## Metabolite changes in mouse bone marrow-derived macrophages after 18 h with heat-killed E. coli

Wild-type mouse bone marrow-derived macrophages were fed 13C-labelled E. coli that had been killed by heating at 60 °C. After 18 hours they were compared with unexposed macrophages. Killed bacteria are degraded in phagolysosomes and can supply the host cell with carbon and amino acids.

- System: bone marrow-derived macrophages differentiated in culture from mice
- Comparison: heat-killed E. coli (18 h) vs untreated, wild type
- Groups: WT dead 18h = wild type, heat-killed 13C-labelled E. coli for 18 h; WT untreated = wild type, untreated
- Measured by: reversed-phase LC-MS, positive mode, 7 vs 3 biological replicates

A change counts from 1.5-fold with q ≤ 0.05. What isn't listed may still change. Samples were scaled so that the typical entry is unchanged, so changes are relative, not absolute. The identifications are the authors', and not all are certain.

Of 58 compounds tested, 7 were higher and 9 lower in “WT dead 18h” than in “WT untreated”.

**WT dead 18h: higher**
Citrulline: 3.6×; Putrescine: 3.2×; Asparagine: 2.4×; Allantoic acid: 2×; Ornithine: 2×; gamma-Glutamylcysteine: 1.9×.

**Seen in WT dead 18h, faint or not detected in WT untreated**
Cadaverine: 7/7 replicates.

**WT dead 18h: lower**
NAD+: 5.4×; CAR 3:0: 3.1×; Adenosine: 2.6×; N-Acetylcitrulline: 2.2×; Indole-3-acetic acid: 2.1×; Aspartic acid: 2×; Adenine: 1.9×; gamma-Glutamylglutamine: 1.6×; Guanidoacetic acid: 1.5×.

Citrulline, ornithine and putrescine are raised, which points to activation of arginine catabolism. NAD+ falls about fivefold, and adenosine and adenine also drop. Cadaverine, likely of bacterial origin, is detected only in exposed cells.